# PF3D7_1448500 (DNA (cytosine-5)-methyltransferase 1 replication foci domain-containing protein) in Plasmodium falciparum

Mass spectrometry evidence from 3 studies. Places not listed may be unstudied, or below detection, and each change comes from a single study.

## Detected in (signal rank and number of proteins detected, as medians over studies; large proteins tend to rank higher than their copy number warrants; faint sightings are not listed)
cultured cells (Plasmodium falciparum with Homo sapiens)  no. 1400 of 2500 (1 study)
asexual blood stage (Plasmodium falciparum with Homo sapiens)  no. 3400 of 5900 (1 study)

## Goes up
Plasmodium falciparum gametocytes in cultured human red blood cells; GD1 knockout vs wild type, day 3: 1.8x (n=5)